## Proteins co-purifying with Strep-tagged LpxC from Escherichia coli grown at 37 °C

LpxC catalyses the first committed step of lipid A and thus lipopolysaccharide synthesis. The essential membrane protease FtsH controls its level according to growth rate, so that it is stable in fast-growing cells and degraded in slow-growing ones. Here Strep-tagged LpxC was overproduced in an arginine- and lysine-auxotrophic BL21 strain grown at 37 °C, an intermediate growth rate, and affinity-purified. Its co-purifying proteins were compared with those from a Strep-tag-only control.

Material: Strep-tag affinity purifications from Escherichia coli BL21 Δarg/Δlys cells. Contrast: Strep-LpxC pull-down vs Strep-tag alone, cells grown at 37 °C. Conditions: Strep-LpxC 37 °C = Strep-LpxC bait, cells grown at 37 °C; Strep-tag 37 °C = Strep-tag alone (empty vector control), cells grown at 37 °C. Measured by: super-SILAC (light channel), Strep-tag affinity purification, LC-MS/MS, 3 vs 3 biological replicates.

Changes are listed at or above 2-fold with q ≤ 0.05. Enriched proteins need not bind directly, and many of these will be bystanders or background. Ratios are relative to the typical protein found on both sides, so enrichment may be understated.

Of 749 proteins tested, 274 were enriched.

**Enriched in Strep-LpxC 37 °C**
id	protein	fold change	consistent replicates
EG10265	lpxC Lipid A synthesis, UDP-3-O-(R-3-hydroxymyristoyl)-N-acetylglucosamine deacetylase	440x	3/3
EG14101	alaA Valine--pyruvate aminotransferase 2	370x	3/3
EG10649	ndh Respiratory NADH dehydrogenase II	170x	3/3
EG11345	hflD Downregulates lambda lysogenization	120x	3/3
EG11703	acrA AcrAB-TolC multidrug efflux pump	100x	3/3
EG11801	hybC Hydrogenase 2	85x	3/3
EG11083	rapA RNA polymerase-associated, ATP-dependent RNA translocase	84x	3/3
EG12676	bamA Outer membrane protein required for OM biogenesis	81x	3/3
EG12130	hscA Hsc66, DnaK-like chaperone, specific for IscU	76x	3/3
EG13452	trmJ tRNA mC32,mU32 2-O-methyltransferase, SAM-dependent	69x	3/3
EG11603	ygiF Function unknown	54x	3/3
EG11407	dadA D-amino acid dehydrogenase	51x	3/3
EG10529	lepA Back-translocating Elongation Factor EF4, GTPase	50x	3/3
EG10823	recA General recombination and DNA repair	46x	3/3
EG10201	dacA D-alanine D-alanine carboxypeptidase PBP5, cell morphology	44x	3/3
EG10801	putA Proline dehydrogenase and repressor for the putAP divergon	44x	3/3
EG10590	metL Aspartokinase II-homoserine dehydrogenase II	37x	3/3
EG12089	nuoI NADH:ubiquinone oxidoreductase subunit I, complex I	36x	3/3
EG10684	pal Lipoprotein associated with peptidoglycan	32x	3/3
EG10300	ffh Signal Recognition Particle (SRP) protein, with 4.5S RNA	31x	3/3
EG11621	metN ABC transporter ATPase, L,D-methionine uptake	29x	3/3
EG10740	plsB Glycerol-3-phosphate acyltransferase	28x	3/3
EG10179	cyoB Cytochrome o oxidase subunit I, quinone-binding domain	27x	3/3
EG11623	sdaB L-Serine deaminase II	27x	3/3
EG11914	eptC LPS heptose I phosphoethanolamine transferase	26x	3/3
EG12373	ygdH Function unknown, UPF0717 family	26x	3/3
EG12088	nuoH NADH:ubiquinone oxidoreductase subunit H, complex I	26x	3/3
EG12048	yejK Spermidine nucleoid-associated protein, function unknown	25x	3/3
EG12799	mlaD Putative phospholipid-binding protein, signal-anchored	24x	3/3
EG13693	ybjX Function unknown, homologous to somA (S.t.) and virK (S.f.)	24x	3/3
EG10347	ftsZ Septal ring GTPase required for cell division and growth	23x	3/3
EG11318	fabG beta-Ketoacyl-ACP reductase	23x	3/3
EG11296	radA Sensitivity to gamma and UV radiation	22x	3/3
EG10915	rpsP 30S ribosomal subunit protein S16	22x	3/3
EG10203	dacC D-alanine D-alanine carboxypeptidase PBP6	22x	3/3
EG12614	yhcB Complexed with cytochrome bd oxidase, function unknown	21x	3/3
EG12273	yiaF Probable lipoprotein, function unknown	21x	3/3
EG10424	gyrB DNA gyrase, subunit B	21x	3/3
EG10103	atpF ATP synthase subunit b, membrane-bound, F0 sector	21x	3/3
EG14091	arnA UDP-glucuronate dehydrogenase and UDP-ara4N formyltransferase	21x	3/3
EG10931	sdhA Succinate dehydrogenase (SQR) flavoprotein subunit	20x	3/3
EG10012	cydC Glutathione, cysteine export permease/ATP-binding protein	20x	3/3
EG12182	yajG Probable lipoprotein, function unknown	20x	3/3
EG10709	pheS Phenylalanine--tRNA ligase, alpha-subunit	19x	3/3
EG10091	asnA Asparagine synthase A	19x	3/3
EG10235	dnaA DNA synthesis initiator and global transcription regulator	18x	3/3
EG11332	upp Uracil phosphoribosyltransferase	18x	3/3
EG10231	dld D-lactate dehydrogenase	18x	3/3
EG10449	hisG ATP-phosphoribosyltransferase	17x	3/3
EG11897	rpoE RNA polymerase subunit, extracytoplasmic stress sigma E	17x	3/3
EG10687	parE Topoisomerase IV, subunit B, ATP-dependent, type II	17x	3/3
EG10762	prfB Peptide chain release factor 2, RF-2	16x	3/3
EG10433	hemX Uroporphyrinogen III methyltransferase	16x	3/3
EG10015	rodZ Cytoskeletal protein required for MreB assembly	16x	3/3
EG11531	cfa Cyclopropane fatty acid synthase	16x	3/3
EG12903	yheS Mutant increases recombinant antibody periplasmic production	14x	3/3
EG10859		14x	3/3
EG11092	crl Sigma factor-binding protein, stimulates RNAP holoenzyme formation	13x	3/3
EG11504	metQ Periplasmic methionine binding lipoprotein	13x	3/3
EG14018	kdgR Regulator of kdgK, kdgT, eda	12x	3/3
EG12135	ompX Outer membrane protein X	12x	3/3
EG11786	yfiF Predicted methyltransferase, function unknown	12x	3/3
EG10156	clpA ATPase subunit of ClpAP ATP-dependent protease	12x	3/3
EG12380	gntT High-affinity gluconate transport	12x	3/3
EG10184	cysB Transcriptional activator for the Cys regulon	12x	3/3
EG10402	gltA Citrate synthase	11x	3/3
EG10605	mrcB Murein polymerase, PBP1B	11x	3/3
EG10608	mreB Cell wall structural actin-like protein in MreBCD complex	11x	3/3
EG10511	katG Catalase-peroxidase HPI, heme b-containing	11x	3/3
EG10881	rplT 50S ribosomal subunit protein L20	11x	3/3
EG12418	gatZ Tagatose bisphosphate aldolase GatYZ subunit	11x	3/3
EG13699	ycaO Ribosomal protein S12 methylthiotransferase accessory factor	10x	3/3
EG10896	rpoD RNA polymerase subunit, sigma 70, initiates transcription	10x	3/3
EG10671	ompF Outer membrane porin F	10x	3/3
EG12095	secG SecYEG inner membrane translocon secA-interacting subunit	10x	3/3
EG11473	ubiE Ubiquinone/menaquinone biosynthesis methyltransferase	10x	3/3
EG11178	rbfA Ribosome binding factor required for efficient processing of 16s rRNA	10x	3/3
EG11428	sthA Soluble pyridine nucleotide transhydrogenase	10x	3/3
EG11539	pyrH Uridylate kinase	10x	3/3
EG10635	nagE PTS system EIIABC(Nag) component	9.7x	3/3
EG10064	argB N-acetylglutamate kinase	9.6x	3/3
EG10669	ompA Outer membrane protein A	9.5x	3/3
EG11043	tyrS Tyrosine--tRNA ligase	8.8x	3/3
EG10909	rpsJ 30S ribosomal subunit protein S10	8.6x	3/3
EG10932	sdhB Succinate dehydrogenase (SQR) iron-sulfur protein	8.5x	3/3
EG13273	thiI tRNA s(4)U8 sulfurtransferase, activated by IscS	8.3x	3/3
EG11506	ftsH ATP-dependent membrane protease, complexed with HflCK	8x	3/3
EG10240	dnaJ DnaK co-chaperone HSP40	7.9x	3/3
EG10618	mukB Chromosome condensin MukBEF, ATPase and DNA-binding subunit	7.9x	3/3
EG11403	ppx Exopolyphosphatase	7.7x	3/3
EG10339	ftsA Cell division and septation protein, specific role unknown	7.7x	3/3
EG10215	deaD ATP-dependent RNA helicase, 50S ribosomal subunit biogenesis	7.7x	3/3
EG12082	nuoA NADH:ubiquinone oxidoreductase subunit A, complex I	7.7x	3/3
EG11619	mfd Transcription repair coupling factor	7.6x	3/3
EG13261	ybbN DnaK co-chaperone, thioredoxin-like protein	7.5x	3/3
EG10844	rhlB ATP-dependent RNA helicase	7.5x	3/3
EG10236	dnaB Replicative DNA helicase	7.3x	3/3
EG11009	tolC Outer membrane factor (OMF) of tripartite efflux pumps	7.2x	3/3
EG10375	mnmG 5-methylaminomethyl-2-thiouridine modification at tRNA U34	7x	3/3
EG10587	metH Methionine synthase, cobalamin-dependent	7x	3/3
EG12932	yhgF Predicted transcription accessory factor, function unknown	7x	3/3
EG10105	atpH ATP synthase subunit delta, membrane-bound, F1 sector	6.9x	3/3
EG12271	yiaD Multicopy suppressor of bamD, function unknown	6.9x	3/3
EG12320	yadG ABC family transporter ATPase, function unknown	6.9x	3/3
EG13492	mipA MltA-interacting protein	6.8x	3/3
EG13409	slyB Novel verified lipoprotein, function unknown	6.7x	3/3
EG10079	aroG 3-deoxy-D-arabino-heptulosonate-7-phosphate (DAHP) synthase	6.5x	3/3
EG10785	pth Peptidyl-tRNA hydrolase	6.5x	3/3
EG12084	nuoC NADH:ubiquinone oxidoreductase, fused CD subunit, complex I	6.3x	3/3
EG11306	lipA Lipoyl synthase, iron-sulfur protein	6.1x	3/3
EG10613	msbA Lipid exporter, fused permease and ATPase components	6.1x	3/3
EG10901	rpsB 30S ribosomal subunit protein S2	6.1x	3/3
EG10902	rpsC 30S ribosomal subunit protein S3	6x	3/3
EG10544	lpp Murein lipoprotein	6x	3/3
EG13249	ppiD Periplasmic folding chaperone, has an inactive PPIase domain	6x	3/3
EG12899	yheO Function unknown	5.9x	3/3
EG13578	wcaN Putative regulatory subunit for GalU	5.7x	3/3
EG10980	sucB 2-oxoglutarate dehydrogenase, E2 component	5.5x	3/3
EG11476	ubiB Required for octaprenylphenol hydroxylation, the first step of ubiquinone synthesis	5.5x	3/3
EG10173	cydA Cytochrome d (bd-I) terminal oxidase subunit I	5.5x	3/3
EG11011	tolR Colicin import	5.4x	3/3
EG10625	mutS Methyl-directed mismatch repair protein	5.4x	3/3
EG11652	degS Serine protease, degrades periplasmic RseA, activating RpoE	5.4x	3/3
EG10586	metG Methionine--tRNA ligase	5.2x	3/3
EG10966	spoT ppGpp 3-pyrophosphohydrolase and ppGpp synthase II	4.9x	3/3
EG10871	rplJ 50S ribosomal subunit protein L10	4.8x	3/3
EG10435	hflC Membrane bound protease complex, with FtsH and HflK	4.8x	3/3
EG10098	atpA ATP synthase subunit alpha, membrane-bound, F1 sector	4.7x	3/3
EG13869	ghrA Glyoxylate/hydroxypyruvate reductase A	4.7x	3/3
EG10759	ppsA Phosphoenolpyruvate synthase	4.7x	3/3
EG11746	panC Pantothenate synthase, dimeric	4.7x	3/3
EG10031	adhE Alcohol dehydrogenase, largely anaerobic	4.6x	3/3
EG10873	rplL 50S ribosomal subunit protein L7/L12	4.5x	3/3
EG10598	minE Blocks MinCD inhibition of FtsZ polymerization at cell center	4.3x	3/3
EG10790	purA Adenylosuccinate synthase, purine synthesis	4.2x	3/3
EG10936	secA Preprotein translocase secAYEG receptor/ATPase subunit	4.2x	3/3
EG10159	clpX ATPase subunit of ClpXP protease	4.2x	3/3
EG10436	hflK Membrane bound protease complex with FtsH and HflC	4.1x	3/3
EG10101	atpD ATP synthase subunit beta, membrane-bound, F1 sector	4.1x	3/3
EG13988	yniC 2-deoxyglucose-6-P phosphatase	4x	3/3
EG11456	wecE Lipid III biosynthesis	4x	3/3
EG13478	rimO Ribosomal protein S12 methylthiotransferase	4x	3/3
EG10543	lpd Lipoamide dehydrogenase, NADH-dependent	4x	3/3
EG13407	ugd UDP-glucose 6-dehydrogenase	3.9x	3/3
EG13011	yqhA Function unknown, predicted inner membrane protein, UPF0114 family	3.8x	3/3
EG13325	ybiT Function unknown, ABC transporter family	3.7x	3/3
EG10768	proB Glutamate 5-kinase, proline biosynthesis	3.7x	3/3
EG10938	secD SecDFyajC inner membrane secretion protein complex subunit	3.6x	3/3
EG10867	rplD 50S ribosomal subunit protein L4	3.6x	3/3
EG14207	der Multicopy suppressor of ftsJ, GTPase, ribosome biogenesis	3.6x	3/3
EG11837	typA GTPase, regulatory, ribosome-associated	3.6x	3/3
EG13560	yagU Required for acid resistance, inner membrane protein, DUF1440 family	3.6x	3/3
EG13082	csdA Cysteine desulfurase, stimulated by CsdE	3.5x	3/3
EG10686	parC Topoisomerase IV, subunit A, ATP-dependent, type II	3.5x	3/3
EG10774	prs Phosphoribosylpyrophosphate synthase	3.5x	3/3
EG10277	fabH beta-Ketoacyl-ACP synthase III	3.4x	3/3
EG12343	yjjK Predicted ABC transporter, ATP-binding protein	3.3x	3/3
EG10074	aroB 3-Dehydroquinate synthase	3.3x	3/3
EG10178	cyoA Cytochrome o oxidase subunit II, lipoprotein	3.2x	3/3
EG10756	ppc Phosphoenolpyruvate carboxylase	3.2x	3/3
EG10748	mrcA Murein polymerase, PBP1A	3.1x	3/3
EG10746	polA DNA polymerase I	3.1x	3/3
EG10423	gyrA DNA gyrase, subunit A	3.1x	3/3
EG10025	aceF Pyruvate dehydrogenase, dihydrolipoamide acetyltransferase E2	3.1x	3/3
EG12295	yibN Predicted rhodanese, function unknown	3x	3/3
EG10410	glyS Glycine--tRNA ligase, beta-subunit	3x	3/3
EG10672	ompR Response regulator for osmoregulation	3x	3/3
EG10868	rplE 50S ribosomal subunit protein L5	2.9x	3/3
EG20173	pta Phosphate acetyltransferase, produces acetyl phosphate	2.9x	3/3
EG13656	ybeZ Heat shock protein, PhoH paralog, function unknown	2.9x	3/3
EG11358	murA UDP-N-acetylglucosamine enoylpyruvyl transferase	2.9x	3/3
EG10743	pnp Polynucleotide phosphorylase	2.9x	3/3
EG10589	metK S-adenosylmethionine synthase	2.8x	3/3
EG11390	uspA Global regulatory gene for stress response	2.8x	2/2
EG10346	ftsY Signal recognition particle (SRP) receptor, GTPase	2.8x	3/3
EG10959	speA Biosynthetic decarboxylase	2.8x	3/3
EG10968	sppA Protease IV, signal peptide peptidase	2.8x	3/3
EG10945	serB Phosphoserine phosphatase	2.7x	3/3
EG10340	ftsE ATP-binding protein associated with the inner membrane via FtsX	2.7x	3/3
EG11916	yjaG Function unknown	2.7x	3/3
EG13657	miaB tRNA-i(6)A37 methylthiotransferase	2.7x	3/3
EG10242	dnaN DNA polymerase III sliding clamp beta subunit	2.6x	3/3
EG11039	tyrA Tyrosine synthesis: chorismate mutase/prephenate dehydrogenase	2.6x	3/3
EG11160	mscS Mechanosensitive channel protein, intermediate conductance	2.6x	3/3
EG10864	rplA 50S ribosomal subunit protein L1	2.5x	3/3
EG10910	rpsK 30S ribosomal subunit protein S11	2.5x	3/3
EG10875	rplN 50S ribosomal subunit protein L14	2.5x	3/3
EG10157	clpB Bichaperone with DnaK for protein disaggregation	2.5x	3/3
EG10552	lysS Lysine--tRNA ligase, constitutive	2.4x	3/3
EG10869	rplF 50S ribosomal subunit protein L6	2.3x	3/3
EG10505	infB Protein chain initiation factor IF2	2.3x	3/3
EG10317	fis Transcriptional activator for rRNA operons, bends DNA	2.3x	3/3
EG10904	rpsE 30S ribosomal subunit protein S5	2.3x	3/3
EG11704	acrB AcrAB-TolC multidrug efflux pump	2.2x	3/3
EG10872	rplK 50S ribosomal subunit protein L11	2.2x	3/3
EG11528	fabI Enoyl-ACP reductase, NADH dependent	2.2x	3/3
EG10282	fbaA Fructose 1,6-bisphosphate aldolase, class II	2.2x	3/3
EG10360	fusA Elongation Factor EF-G	2.2x	3/3
EG10461	htpG Protein refolding molecular co-chaperone Hsp90, Hsp70-dependent	2.2x	3/3
EG10104	atpG ATP synthase subunit gamma, membrane-bound, F1 sector	2.1x	3/3
EG10597	minD Inhibition of FtsZ ring polymerization	2.1x	3/3
EG11553	glmM Phosphoglucosamine mutase	2.1x	3/3
EG10981	sucC Succinyl CoA synthase beta-subunit	2.1x	3/3
EG11881	hslU Heat-inducible ATP-dependent protease HslVU, ATPase subunit	2.1x	3/3
EG10409	glyQ Glycine--tRNA ligase, alpha-subunit	2.1x	3/3

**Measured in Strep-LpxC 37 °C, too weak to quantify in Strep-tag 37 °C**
id	name	replicates detected
EG10398	glpK Glycerol kinase	3/3
EG10394	glpD sn-Glycerol-3-phosphate dehydrogenase (aerobic)	3/3
EG11096	yajC SecDFyajC membrane secretion complex subunit	3/3
EG11858	fdoG Formate dehydrogenase-O, selenopeptide, aerobic	3/3
EG12127	treB Trehalose permease PTS EIIBC component	3/3
EG10459	hsdR Endonuclease R, host restriction of foreign DNA	3/3
EG12218	dcrB Probable lipoprotein required for phage C1 adsorption	3/3
EG10933	sdhC Succinate dehydrogenase (SQR) cytochrome b556	3/3
EG12313	zapD FtsZ stabilizer	3/3
EG11035	tsx Outer membrane channel for nucleosides	3/3
EG12434	ygiM SH3 domain protein, function unknown	3/3
EG13999	astC Succinylornithine transaminase, arginine catabolism	3/3
EG14208	bamB Beta-propeller lipoprotein in OM biogenesis BamABCDE complex	3/3
EG10030	add Adenosine deaminase	3/3
EG10391	glpA Anaerobic glycerol-3-phosphate dehydrogenase subunit A	3/3
EG11613	eptA Lipid A phosphoethanolamine transferase, associated with polymyxin resistance	3/3
EG11007	tolA Tolerance to group A colicins, single-stranded filamentous DNA phage	3/3
EG10623	murG N-acetylglucosaminyl transferase	3/3
EG11005	tnaA Tryptophanase, also has cysteine desulfhydrase activity	3/3
EG10619	murC UDP-N-acetylmuramate:L-alanine ligase	3/3
EG13755	ydcL Novel verified lipoprotein, function unknown	3/3
EG11570	djlA DnaK co-chaperone, membrane-asssociated, DNA-binding	3/3
EG14322	tatB Protein translocase, Sec-independent	3/3
EG12416	gatC Galactitol-specific PTS system EIIC component	3/3
EG12752	yhaM Function unknown	3/3
EG12691	yciM TPR-repeats-containing protein, function unknown	3/3
EG11458	wecG UDP-ManNAcA transferase	3/3
EG10854	rlpA Septal ring protein, suppressor of prc, minor lipoprotein	3/3
EG13439	lolC LolA-dependent release of lipoproteins from inner membrane	3/3
EG11291	loiP Phe-Phe periplasmic metalloprotease, OM lipoprotein	3/3
EG12966	pqiB Induced by paraquat, regulated by SoxRS	3/3
EG10061	arcA Response regulator, represses aerobic genes during anaerobic growth	3/3
EG11183	damX Cell division protein, binds septal ring	3/3
EG14238	ylaC Inner membrane protein, DUF1449 family, function unknown	3/3
EG10107	avtA Valine--pyruvate aminotransferase 1	3/3
EG14069	thiM Hydroxyethylthiazole kinase	3/3
EG11602	glnE Protein adenylyltransferase, modifies glutamine synthase	3/3
EG12215	zntA Zn(II), Cd(II), and Pb(II) translocating P-type ATPase	3/3
EG11718	dgoR Transcriptional repressor for the dgoRKAT operon	3/3
EG14169	zipA FtsZ stabilizer	3/3
EG11534	ibpA Chaperone, heat-inducible protein of HSP20 family	3/3
EG12801	mlaF Probable ABC phospholipid transporter ATP-binding protein	3/3
EG13986	yniA Function unknown	3/3
EG12870	ycjF Inner membrane heat shock protein, UPF0283 family	3/3
EG11293	lolB OM lipoprotein required for localization of lipoproteins	3/3
EG10678	oppF Oligopeptide transport, ATP-binding protein	3/3
EG10611	mrp Function unknown	3/3
EG10855	lptE LPS assembly OM complex LptDE, LPS-binding lipoprotein component	3/3
EG13685	ybjP Novel verified lipoprotein, function unknown	3/3
EG10188	cysG Siroheme synthase, multifunctional enzyme	3/3
EG10622	murF D-alanyl:D-alanine adding enzyme	3/3
EG12133	ucpA Furfural resistance, predicted oxidoreductase, COG1028 family	3/3
EG14092	arnD Undecaprenyl phosphate-aminoarabinose deformylase	3/3
EG10997	mnmE GTPase required for 5-methylaminomethyl-2-thiouridine modification at tRNA U34	3/3
EG10452	hisP Histidine transport ATP-binding protein	3/3
EG12146	yhbJ Adaptor protein RapZ for GlmZ/GlmY sRNA degradation	3/3
EG11411	glnD Bifunctional uridylyltransferase/uridylyl-removing enzyme	3/3
EG11614	basS Histidine protein kinase sensor for Lipid A modification genes	3/3
EG10271	exbB Uptake of enterochelin	3/3
EG10546	lpxB Lipid A disaccharide synthase	3/3
EG10795	purH Phosphoribosylaminoimidazolecarboxamide formyltransferase	3/3
EG10022	aceA Isocitrate lyase, acetate utilization, glyoxylate shunt	3/3
EG13759	ydcP Function unknown, U32 peptidase family	3/3
EG10438	hfq Global regulator of sRNA function	3/3
EG13718	ycbZ Function unknown, S16 peptidase family	3/3
EG10100	atpC ATP synthase subunit epsilon, membrane-bound, F1 sector	3/3
EG13719	ymbA Probable lipoprotein, function unknown	3/3
EG13382	yeeN Function unknown, UPF0082 family	3/3
EG11265	cmk Cytidylate kinase	3/3

LpxC itself is the most strongly enriched protein, as expected for the bait. The phospholipid-synthesis enzyme PlsB, the LPS core-modifying enzyme EptC and outer-membrane assembly proteins (BamA, with BamB detected only with the bait) are enriched alongside many membrane and respiratory proteins. These are co-purifying proteins of an overproduced bait, not necessarily direct partners, and fold changes are inflated by the low yield of the empty-tag control.